Gamma-tubulin complex component 4 (TUBGCP4) in Homo sapiens [Q9UGJ1]

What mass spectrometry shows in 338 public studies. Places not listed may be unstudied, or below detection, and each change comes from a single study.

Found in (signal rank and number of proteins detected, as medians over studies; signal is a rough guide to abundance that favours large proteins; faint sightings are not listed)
D283 Med cells | #1400 of 9600 (1 study)
iPSC-derived midbrain progenitor cells | #1600 of 6700 (1 study)
HCT-15 cells | #1500 of 5400 (1 study)
LM3 cells | #1600 of 5300 (1 study)
LS1034 cells | #2200 of 7900 (1 study)
lymphoma cell lines | #2700 of 9100 (1 study)
myotubes | #2000 of 4800 (1 study)
TEX cells | #2400 of 6800 (1 study)
Panc 10.05 cells | #2200 of 5500 (1 study)
HL-60 cells | #2400 of 5600 (2 studies, 2300 to 2600)
dermal fibroblasts | #2800 of 7100 (2 studies, 2600 to 3000)
Flp-In T-REx 293 cells | #3100 of 8300 (1 study)
DU145 cells | #2600 of 6200 (2 studies, 2500 to 2800)
NALM-6 cells | #3100 of 8100 (1 study)
T-REx-293 cells | #2900 of 7100 (2 studies, 2300 to 3400)
HFFF2 cells (Homo sapiens with Human betaherpesvirus 5) | #2900 of 6800 (1 study)
MAST109 cells | #3300 of 8700 (1 study)
2-cell embryo | #2700 of 6100 (1 study)
H441 cells | #3100 of 7700 (2 studies, 2700 to 3500)
germinal vesicle oocytes | #2700 of 6000 (1 study)
HEK293 cells | #3000 of 7100 (26 studies, middle half 2600 to 4100)
Mast97 cells | #3400 of 8700 (1 study)
MFM223 and MDA-MB-231 cells | #3100 of 6900 (1 study)
Flp-In 293 cells | #3200 of 7700 (1 study)
blood platelets | #2300 of 3700 (2 studies, 2200 to 2300)
LPS141 cells | #3000 of 6600 (1 study)
DLD-1 cells | #3500 of 8900 (3 studies, 3300 to 4100)
HEK293 Flp-In cells | #3400 of 8400 (1 study)
MUTZ-3 cells | #2400 of 4200 (1 study)
prostate cancer cells | #3700 of 9600 (1 study)
NCI-H929 cells | #3500 of 8500 (1 study)
HEK293T cells | #3200 of 7200 (19 studies, middle half 2800 to 3800)
Ramos cells | #3100 of 6600 (3 studies, 2800 to 3400)
BE(2)-C cells | #3300 of 7400 (1 study)
PC-3 cells | #3300 of 7200 (6 studies, 2400 to 5000)
HAP1 cells | #3300 of 7100 (10 studies, middle half 3100 to 4100)
BxPC-3 cells | #2300 of 3400 (2 studies, 2200 to 2300)
SK-N-BE(2) cells | #3400 of 7600 (1 study)
Hep3B2.1-7 cells | #3200 of 6600 (1 study)
cerebral cortex | #2900 of 5600 (1 study)
LS180 cells | #4100 of 11000 (1 study)
MEG-01 cells | #3400 of 7300 (2 studies, 1800 to 5000)
LM2 cells | #3400 of 7400 (1 study)
HEK293A cells | #2600 of 4400 (1 study)
SCaBER cells | #3000 of 5400 (1 study)
cervical squamous cell carcinoma cells | #3200 of 6300 (1 study)
RKO cells | #3300 of 6500 (6 studies, 1600 to 4700)
kidney endothelial cells | #3800 of 8500 (1 study)
NCI-H292 cells | #3100 of 6000 (1 study)
neural stem cells | #3700 of 8400 (2 studies, 3300 to 4100)
SUM159PT cells | #3400 of 6800 (2 studies, 2200 to 4500)
blood neutrophils | #2900 of 5000 (1 study)
SaOS-2 cells | #3400 of 7000 (1 study)
NCI-H660 cells | #4000 of 9500 (1 study)
Kasumi-1 cells | #2800 of 4500 (1 study)
brain endothelial cells | #3800 of 8500 (1 study)
Jurkat cells | #3400 of 6800 (11 studies, middle half 2900 to 3600)
1321N1 cells | #4400 of 11000 (1 study)
HT-1080 cells | #3900 of 8500 (2 studies, 3800 to 4000)
LNCaP cells | #3400 of 6400 (4 studies, 3200 to 4200)
K562 cells | #3300 of 6200 (17 studies, middle half 3000 to 3700)
OECM-1 cells | #3500 of 6700 (1 study)
A549-ACE2 cells | #3400 of 6300 (1 study)
aortic endothelial cells | #4000 of 8600 (1 study)
HaCaT cells | #4000 of 9000 (2 studies, 3600 to 4500)
cardiac endothelial cells | #3900 of 8400 (1 study)
1BR3-hTERT cells | #3700 of 7400 (1 study)
blood outgrowth endothelial cells | #3900 of 8300 (1 study)
kidney | #3500 of 6400 (1 study)
SKOV3-IP1 cells | #3400 of 6300 (1 study)
lung endothelial cells | #4000 of 8500 (1 study)
22Rv1 cells | #3500 of 6300 (4 studies, 2800 to 3900)
A549-ACE2 cells (Homo sapiens with Severe acute respiratory syndrome coronavirus 2) | #3500 of 6300 (1 study)
liver endothelial cells | #4000 of 8400 (1 study)
KCNR cells | #4100 of 8700 (1 study)
EGI-1 cells | #3300 of 5800 (1 study)
trophectoderm-like cells | #4100 of 8600 (1 study)
U-87 MG cells | #3900 of 7900 (2 studies, 3500 to 4300)
breast tumor | #3000 of 4600 (1 study)
HFFF2 cells | #3600 of 6700 (1 study)
NCI-H1975 cells | #4000 of 7900 (1 study)
KM12 cells | #3700 of 6700 (1 study)
RPE-1 cells | #3000 of 4600 (1 study)
UT-7 cells | #3400 of 5900 (1 study)
OCI-Ly1 cells | #4000 of 7900 (1 study)
colorectal tumor | #4500 of 10000 (1 study)
hTERT RPE-1 cells | #4000 of 7800 (2 studies, 3600 to 4400)
head and neck squamous cell carcinoma tumor | #4400 of 9200 (1 study)
PSN1 cells | #4300 of 8900 (1 study)
HCT116 cells | #3800 of 6700 (13 studies, middle half 3600 to 4000)
JJN-3 cells | #4200 of 8400 (1 study)
SW1463 cells | #4300 of 8600 (1 study)
EOL-1 cells | #3500 of 5900 (1 study)
melanoma cells | #4000 of 7400 (1 study)
induced neurons | #4100 of 7600 (3 studies, 4100 to 5900)
SH-SY5Y cells | #4200 of 8000 (10 studies, middle half 4000 to 4600)
PL-21 cells | #3500 of 5700 (1 study)
OCI-AML2 cells | #3400 of 5200 (2 studies, 3000 to 3800)
pelvis | #3400 of 5400 (1 study)
MDA-MB-468 cells | #4400 of 8800 (2 studies, 4100 to 4700)
A375 cells | #4200 of 8000 (4 studies, 3900 to 4600)
HUVEC | #4400 of 8900 (2 studies, 3800 to 5000)
patient-derived tumoroids | #3800 of 6600 (1 study)
OPM-2 cells | #4300 of 8100 (1 study)
cultured cancer cells | #4300 of 8300 (1 study)
LS174T cells | #3700 of 6000 (1 study)
bladder cancer cell lines | #3300 of 4900 (1 study)
cancer-associated fibroblasts | #3900 of 6700 (2 studies, 3500 to 4300)
dermal microvascular endothelial cells | #3800 of 6500 (1 study)
TIG-3 cells | #3900 of 6700 (1 study)
cancer cell lines | #3900 of 6600 (1 study)
pancreatic cancer cells | #4000 of 7000 (2 studies, 3700 to 4300)
umbilical vein endothelial cells | #3900 of 6500 (1 study)
tumor pericytes | #3600 of 5600 (1 study)
MV4-11 cells | #4000 of 7000 (4 studies, 3200 to 4100)
KM12SM cells | #3900 of 6700 (1 study)
SW480 cells | #4300 of 8200 (4 studies, 3000 to 4900)
A673 cells | #3900 of 6300 (1 study)
OV81.2 cells | #4100 of 7200 (1 study)
MDA-MB-231 cells | #3900 of 6400 (7 studies, 2100 to 5000)
exocrine pancreas | #4000 of 6700 (1 study)
SK-MEL-28 cells | #5100 of 11000 (1 study)
mobilized peripheral blood CD34+ cells | #4400 of 8300 (1 study)
CD4+ T cells | #4300 of 7700 (2 studies, 3800 to 4800)
OCI-AML5 cells | #3700 of 5900 (1 study)
THP-1 cells | #3800 of 6200 (4 studies, 2500 to 4200)
induced pluripotent stem cells | #4400 of 7900 (10 studies, middle half 3400 to 4900)
KM12C cells | #4000 of 6800 (1 study)
iPSC-derived neurons | #4400 of 8200 (2 studies, 3900 to 5000)
HT-29 cells | #4700 of 9100 (3 studies, 2000 to 4800)
SNU-C5 cells (Homo sapiens with Escherichia coli) | #4700 of 9100 (1 study)
MCF7 and T47D cells | #4300 of 7400 (1 study)
U2OS cells | #4300 of 7600 (7 studies, 2500 to 4600)
HEL92.1.7 cells | #3800 of 5800 (1 study)
GAMG cells | #4300 of 7400 (1 study)
SK-MEL-147 cells | #4500 of 8000 (1 study)
IMR-90 cells | #4300 of 7500 (1 study)
pancreatic islets | #4200 of 6900 (1 study)
MM.1S cells | #4200 of 7000 (3 studies, 3800 to 4300)
SNU-C5 cells | #4500 of 8000 (1 study)
U937 cells | #3700 of 5400 (2 studies, 3000 to 4300)
MIA PaCa-2 cells | #4200 of 7000 (3 studies, 3900 to 4400)
OVCAR-8 cells | #3900 of 6000 (1 study)
PLB-985 cells | #3900 of 5900 (1 study)
pelvis bone marrow | #3700 of 5500 (1 study)
SNU-423 cells | #4100 of 6600 (1 study)
AML cells | #4000 of 6200 (2 studies, 3600 to 4300)
RC-K8 cells | #4500 of 7800 (1 study)
synovial fibroblasts | #3900 of 6000 (1 study)
MCF10A cells | #4300 of 7400 (3 studies, 4000 to 4400)
lentoid bodies | #4700 of 8700 (1 study)
NCI-H1568 cells | #4300 of 7200 (1 study)
A431 cells | #4600 of 8000 (2 studies, 3800 to 5300)
Mono-Mac-6 cells | #4000 of 6000 (1 study)
Huh7 cells | #4500 of 7600 (7 studies, 3800 to 5300)
GP2d cells | #4200 of 6700 (1 study)
Ewing sarcoma cells | #4400 of 7300 (1 study)
LP-1 cells | #4700 of 8100 (1 study)
JeKo-1 cells | #3900 of 5500 (1 study)
colorectal cancer organoids | #4100 of 6300 (2 studies, 4000 to 4300)
HMy2.C1R cells | #4600 of 7700 (1 study)
fibroblasts (Homo sapiens with Murine respirovirus) | #4500 of 7300 (1 study)
GSC456 glioblastoma stem cells | #4400 of 7000 (1 study)
differentiated neural progenitor cells | #4100 of 5900 (1 study)
MelJuSo cells | #4300 of 6700 (1 study)
NB4 cells | #4100 of 6000 (1 study)
293T cells | #4600 of 7600 (1 study)
cerebral organoids | #4600 of 7500 (3 studies, 4200 to 4700)
SW620 cells | #4400 of 6800 (3 studies, 3800 to 5100)
renal proximal tubular epithelial cells (Homo sapiens with BK polyomavirus) | #4600 of 7500 (1 study)
fibroblasts | #4500 of 7300 (3 studies, 4100 to 4700)
leukemic stem/progenitor cells | #4700 of 7800 (1 study)
Huh7 cells (Homo sapiens with MERS coronavirus) | #4400 of 6900 (1 study)
iPSC-derived neural cells | #4800 of 8300 (1 study)
293T cells (Homo sapiens with Severe acute respiratory syndrome coronavirus 2) | #4600 of 7600 (1 study)
QBI-293 cells | #4500 of 7000 (1 study)
embryoid bodies | #5200 of 9500 (1 study)
A549 cells | #4800 of 8100 (6 studies, 4100 to 5600)
renal proximal tubular epithelial cells | #4700 of 7500 (1 study)
A2780 cells | #4700 of 7600 (2 studies, 4400 to 4900)
HepG2 cells | #4900 of 8000 (8 studies, middle half 4500 to 5200)
iPSC-derived cardiomyocytes | #5000 of 8600 (2 studies, 4100 to 5900)
H460 cells | #4400 of 6500 (1 study)
MEL202 R625G-DEG cells | #4800 of 7900 (1 study)
thoracic aorta | #4500 of 6800 (1 study)
urothelial cells | #4700 of 7500 (1 study)
colon organoids | #4700 of 7500 (1 study)
urothelial cells (Homo sapiens with BK polyomavirus) | #4700 of 7500 (1 study)
cholangiocytes | #4700 of 7500 (1 study)
BJ-5ta cells | #4400 of 6400 (1 study)
giant cell tumor of bone cells | #4600 of 7000 (1 study)
articular chondrocytes | #4700 of 7200 (1 study)
Huh7 cells (Homo sapiens with Severe acute respiratory syndrome coronavirus 2) | #4800 of 7600 (1 study)
BLM cells | #4900 of 7700 (1 study)
osteosarcoma cells | #4700 of 7100 (1 study)
PANC-1 cells | #4900 of 7800 (3 studies, 4400 to 5400)
WM239A cells | #4700 of 7200 (1 study)
iPSC-derived astrocytes (Homo sapiens with JC polyomavirus) | #4800 of 7600 (1 study)
MCF-7 cells | #5100 of 8300 (5 studies, 4200 to 5600)
TT cells | #5000 of 8100 (1 study)
NCI-H2030 cells | #5000 of 7900 (1 study)
hESC-derived organoids | #4800 of 7200 (1 study)
SK-MEL-2 cells | #4600 of 6600 (1 study)
Merkel cell carcinoma xenograft tumor (Homo sapiens with Mus musculus) | #5900 of 11000 (1 study)
placenta barrier model | #4800 of 7000 (1 study)
medulloblastoma | #5200 of 8200 (1 study)
iPSC-derived neuronal cells | #5000 of 7600 (1 study)
medulloblastoma tumor | #5200 of 8300 (1 study)
bone marrow mesenchymal stem cells | #4900 of 7100 (1 study)
HFFF-TERT fibroblasts (Homo sapiens with Human betaherpesvirus 5) | #5200 of 7800 (1 study)
foreskin fibroblasts | #5500 of 9000 (1 study)
embryonic stem cells | #5500 of 9000 (3 studies, 4300 to 5600)
HMC3 cells | #5300 of 8200 (1 study)
ovarian tumor | #5600 of 8900 (1 study)
gastric cancer cell lines | #5100 of 7500 (1 study)
COR-L24 cells | #5500 of 8500 (1 study)
endothelial colony forming cells | #5500 of 8300 (1 study)
kidney tubular epithelial cells | #5800 of 9200 (1 study)
ARPE-19 cells | #5500 of 8300 (1 study)
iPSC-derived macrophages | #6200 of 9100 (1 study)

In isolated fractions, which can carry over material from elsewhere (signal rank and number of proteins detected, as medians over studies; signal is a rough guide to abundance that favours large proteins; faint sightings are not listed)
KE-37 cells, centrosomes | #400 of 3000 (1 study)
SHEP21N cells, membranes | #810 of 3200 (1 study)

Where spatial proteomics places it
cytosol, including cytoskeleton | HCC827 cells, MCF7 cells, NCI-H322 cells, U251 cells
cytosol | NCI-H1568 cells, NCI-H1975 cells, NCI-H2009 cells, NCI-H727 cells

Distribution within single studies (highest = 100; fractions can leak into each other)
A431 cells 100, NCI-H1975 cells 91, Jurkat cells 77, SK-MEL-147 cells 66, down to MCF7 cells 33
Panc 10.05 cells 100, HPAC cells 23, MIA PaCa-2 cells 23, AsPC-1 cells 18, down to SW1990 cells 8
fractions of MDA-MB-231 cells: small extracellular vesicles 100, blebbisomes 53, large extracellular vesicles 48, motile vesicles 39

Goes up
primary B cells isolated from human peripheral blood and cultured | EBV infection (4 days) vs uninfected | 1.4× (n=3)
primary B cells isolated from human peripheral blood and cultured | EBV infection (7 days) vs uninfected | 1.3× (n=3)
primary B cells isolated from human peripheral blood and cultured | EBV infection (14 days) vs uninfected | 1.5× (n=3)
primary B cells isolated from human peripheral blood and cultured | EBV infection (28 days) vs uninfected | 1.5× (n=3)
human Calu-3 cells | SARS-CoV-2 infection (24 h) vs mock | 1.4× (n=3)
embryoid bodies differentiated from human HS980 embryonic stem cells vs human HS980 embryonic stem cells | embryoid body differentiation vs undifferentiated stem cells | 1.4× (n=3)
crude chromatin fraction of human HEK293 cells | heat shock vs control | 2.2× (n=3)
crude chromatin fraction of human HEK293 cells | heat shock followed by recovery vs control | 1.7× (n=3)
H9 human embryonic stem cells differentiating into induced neurons by NGN2 induction | day 2 vs day 0 of neuronal differentiation | 1.3× (n=2)
H9 human embryonic stem cells differentiating into induced neurons by NGN2 induction | day 4 vs day 0 of neuronal differentiation | 1.3× (n=2)
H9 human embryonic stem cells differentiating into induced neurons by NGN2 induction | day 8 vs day 0 of neuronal differentiation | 1.4× (n=2)
H9 human embryonic stem cells differentiating into induced neurons by NGN2 induction | day 10 vs day 0 of neuronal differentiation | 1.4× (n=2)
H9 human embryonic stem cells differentiating into induced neurons by NGN2 induction | day 12 vs day 0 of neuronal differentiation | 1.4× (n=2)
human SH-SY5Y neuroblastoma cells | retinoic acid then retinoic acid plus TPA in 10% FBS for 6 days vs undifferentiated | 2.2× (n=3)
human SH-SY5Y neuroblastoma cells | retinoic acid in 3% FBS for 6 days vs undifferentiated | 3.1× (n=3)

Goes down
human A375 melanoma cells | gemcitabine (20 nM, 24 h) vs untreated | 1.6× (n=3)
human A375 melanoma cells | CR-1-31-B (10 nM, 36 h) vs DMSO | 1.6× (n=4)
10-week cortical organoids differentiated from human induced pluripotent stem cells vs human induced pluripotent stem cells (UCLiOO017-A-1 line) | cortical organoids (IDMA medium) vs undifferentiated iPSCs | 1.9× (n=3)
human Daoy medulloblastoma cells | LIN28B siRNA vs non-targeting control siRNA | 1.6× (n=3)
human HCT116 colorectal cancer cells | CSC-enriched spheroids in serum-free 3D culture vs adherent parental cells in serum-containing medium | 2.3× (n=3)
human HT-1080 fibrosarcoma cells | miR-940 overexpression vs control pre-miR transfection | 1.7× (n=4)
human HT29 colorectal cancer cells | PHD2 and GSTP1 double knockout vs control | 1.6× (n=3)
proliferative early-passage human IMR90 lung fibroblasts | Inflachromene (5 days) vs untreated | 1.5× (n=3)
human KOLF2.1J iPSCs differentiated into neurons in culture | day 21 of neuronal differentiation vs undifferentiated iPSCs | 1.5× (n=5)
human KOLF2.1J iPSCs differentiated into neurons in culture | day 28 of neuronal differentiation vs undifferentiated iPSCs | 1.6× (n=5)
human Ff-I01 iPSCs differentiated into hepatocyte-like cells in 2D culture | day 7 of differentiation vs day 0 iPSCs | 1.5× (n=3)
human Ff-I01 iPSCs differentiated into hepatocyte-like cells in 2D culture | day 9 of differentiation vs day 0 iPSCs | 1.5× (n=3)
human Ff-I01 iPSCs differentiated into hepatocyte-like cells in 2D culture | day 11 of differentiation vs day 0 iPSCs | 1.3× (n=3)
human K562 cells with SNORD91A gene inactivated | PMA vs untreated, in SNORD91A-inactivated cells | 1.5× (n=4)
lysosomes isolated by Lyso-IP from human K562 CRISPRi cells (total lysosomal extract) | ATP6V1E1 knockdown vs non-targeting control | 1.6× (n=3)
human LNCaP cells grown in charcoal-stripped serum medium | 10 nM R1881 vs ethanol vehicle | 1.6× (n=3)
conditioned medium of human LX-2 hepatic stellate cell line | TGF-β1 vs untreated | 1.5× (n=4)
human MDA-MB-231 triple-negative breast cancer cells | radioresistant vs parental (radiosensitive) | 1.7× (n=3)
human PaTu-8902 pancreatic cancer cells | 500 nM brequinar (7 days) vs DMSO | 1.9× (n=3)
human PaTu-8902 pancreatic cancer cells | 5 uM brequinar (7 days) vs DMSO | 2.2× (n=3)
human PC-3 prostate cancer cells | long-term zinc treatment vs untreated | 2× (n=3)
human PC3 cells | compound T (48 h) vs DMSO | 1.6× (n=3)
human SH-SY5Y neuroblastoma cells | differentiated vs undifferentiated, wild type | 1.7× (n=3)
human SKOV3-IP1 ovarian cancer cells | 500 nM decitabine vs untreated | 2.1× (n=3)
human U251 glioblastoma cells under continuous temozolomide treatment | temozolomide for 6 days vs untreated | 1.5× (n=5)
human U937 promonocytic cells | DON vs untreated | 1.4× (n=3)

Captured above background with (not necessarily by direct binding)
streptavidin pull-downs of BioID-labelled proteins from human Flp-In T-REx 293 cells | RPAP3 BioID vs EGFP BioID, with FBS | 2.1× (n=3)
anti-FLAG pull-downs from human HCT116 colon cancer cells | FLAG-MAPK1 pull-down vs empty vector pull-down | 2.8× (n=6)
immunoprecipitates from human HCT116 cells | anti-HUWE1 pull-down vs IgG control, in HUWE1-WT cells | 3.4× (n=3)
immunoprecipitates from parental human HCT116 cells | HUWE1 pull-down vs IgG control, parental cells | quantified only in Parental HUWE1 IP (n=3)
immunoprecipitates from human HCT116 cells with the wild-type HUWE1 cysteine re-introduced at the endogenous locus | HUWE1 pull-down vs IgG control, HUWE1-WT cells | quantified only in WT HUWE1 IP (n=3)
co-immunoprecipitations from human HEK293 cells | PLPBP co-immunoprecipitation vs control IgG | quantified only in PLPBP IP (n=4)
anti-FLAG pull-downs from human Flp-In T-REx HEK293 cells inducibly expressing V5-FLAG-tagged GCase or empty vector | E326K GCase pull-down vs empty vector control | 3.9× (n=2)
streptavidin pull-downs of APEX2-labelled proteins from human HEK293T cells expressing APEX2 fusion constructs | wild-type ZFP36L1-APEX2 pull-down vs GFP-APEX2 control | 2.2× (n=3)
centrosome-bait immunoprecipitates from iPSC-derived human neurons (day 40) | CP110 pull-down vs no-antibody control | quantified only in CP110 (n=4)
anti-FLAG pull-downs from human MDA-MB-231 cells | Flag-UBL3 pull-down vs Flag empty vector | quantified only in Flag-UBL3 (n=3)
anti-GFP pull-downs from human U2OS cells | GFP-FAM134B pull-down vs GFP alone | quantified only in FAM134B DMSO (n=3)

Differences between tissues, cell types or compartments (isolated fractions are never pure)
Homo sapiens | hiPS cells vs HEK293 cells, both carrying inducible KRAB-dCas9 | 3.3× lower (n=3)
extracellular vesicles from human MDA-MB-231 breast cancer cells | MoVes vs small EVs | 2.3× lower (n=3)
Homo sapiens | ductal organoids vs exocrine tissue | quantified only in Ductal organoids (n=2)